Polyadenylate-binding protein 1 (PABN1), Arabidopsis thaliana

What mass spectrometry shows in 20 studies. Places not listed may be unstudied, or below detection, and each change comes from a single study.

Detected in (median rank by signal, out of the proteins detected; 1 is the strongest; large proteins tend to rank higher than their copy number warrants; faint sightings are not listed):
  mature pollen; rank 580 of 3700 (1 study)
  cultured cells; rank 1300 of 3500 (3 studies, 930 to 4200)
  seedling; rank 1800 of 5000 (5 studies, 860 to 2400)
  root; rank 2200 of 6600 (5 studies, 2000 to 3600)
  whole plant; rank 2900 of 6500 (3 studies, 2700 to 4200)
  shoot; rank 2800 of 6000 (3 studies, 1900 to 4000)
  seed; rank 4900 of 7800 (1 study)

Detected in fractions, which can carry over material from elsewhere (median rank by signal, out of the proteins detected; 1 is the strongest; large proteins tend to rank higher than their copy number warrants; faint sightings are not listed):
  cell suspension culture, soluble fraction; rank 1200 of 6000 (1 study)

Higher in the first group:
  pNHP1 line vs wild type — leaves of 28-day-old Arabidopsis thaliana plants — 1.9-fold (n=3)
  pNHP2 line vs wild type — leaves of 28-day-old Arabidopsis thaliana plants — 2.1-fold (n=3)
  carbon starvation vs control with carbon — Arabidopsis thaliana Col-0 plants — 2.7-fold (n=4)
  nitrogen starvation vs control with nitrogen — Arabidopsis thaliana Col-0 plants — 8.4-fold (n=4)

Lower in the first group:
  nitrogen starvation vs control with nitrogen, in atg5 knockout — Arabidopsis thaliana plants — 1.6-fold (n=4)